ARID5 AT-rich interactive domain-containing protein 5, Arabidopsis thaliana [Q0WNR6]

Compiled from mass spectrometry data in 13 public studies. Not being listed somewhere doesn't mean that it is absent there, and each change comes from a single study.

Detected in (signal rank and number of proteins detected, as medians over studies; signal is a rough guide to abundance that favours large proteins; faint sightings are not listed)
- embryo | no. 1200 of 1900 (1 study)
- mature pollen | no. 1800 of 3700 (1 study)
- root | no. 2700 of 6200 (2 studies, 1800 to 3700)
- leaf | no. 2600 of 3800 (2 studies, 2200 to 2900)
- cell suspension culture | no. 3100 of 4800 (1 study)
- seedling | no. 4100 of 6800 (1 study)
- whole plant | no. 6000 of 10000 (1 study)

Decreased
- imbibed (48 h) vs after-ripened seeds, monosomal fraction, in seeds of Arabidopsis thaliana accession Cvi-0: 1.7x (n=3)

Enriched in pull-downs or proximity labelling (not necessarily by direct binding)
- TRB1-GFP pull-down vs EDS1-GFP background control, in anti-GFP pull-downs from nuclei-enriched extracts of leaves of transgenic Arabidopsis thaliana plants: 12x (n=3)
- TRB3-GFP pull-down vs EDS1-GFP background control, in anti-GFP pull-downs from nuclei-enriched extracts of leaves of transgenic Arabidopsis thaliana plants: 9.7x (n=3)
- VRN1-FLAG line #37 IP vs IP in wild type without the transgene, in anti-FLAG immunoprecipitates from crosslinked nuclei of Arabidopsis thaliana seedlings: 9.5x (n=2)
- histone H2B-TurboID pull-down vs nuclear TurboID-YFP control, in biotin-labelled streptavidin pull-downs from transgenic Arabidopsis thaliana seedlings expressing nuclear TurboID-YFP: 2.6x (n=3)